## Rnaseh2b, Ribonuclease H2 subunit B in Rattus norvegicus

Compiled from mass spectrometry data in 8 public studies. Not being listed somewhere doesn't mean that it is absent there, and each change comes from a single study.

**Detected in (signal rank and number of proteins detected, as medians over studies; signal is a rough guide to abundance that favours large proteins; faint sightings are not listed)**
- thymus: no. 780 of 3800 (1 study)
- spermatids: no. 1600 of 4200 (1 study)
- spermatocytes: no. 1900 of 4300 (1 study)
- Sertoli cells: no. 2100 of 4400 (1 study)
- heart primordium: no. 2700 of 7200 (1 study)
- astrocytes: no. 2100 of 3700 (1 study)
- PC12 cells: no. 2600 of 3900 (1 study)
- primitive heart tube: no. 3700 of 7100 (1 study)
- cultured neuronal cells: no. 3700 of 6300 (1 study)
- INS-1E cells: no. 6000 of 10000 (1 study)

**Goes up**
- neonatal rat ventricular myocytes in culture | Tbx18 transduction vs GFP transduction | 1.4× (n=5)

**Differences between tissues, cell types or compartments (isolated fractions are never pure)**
- Rattus norvegicus INS-1E cells | cytoplasm vs total lysate | 1.8× higher (n=3)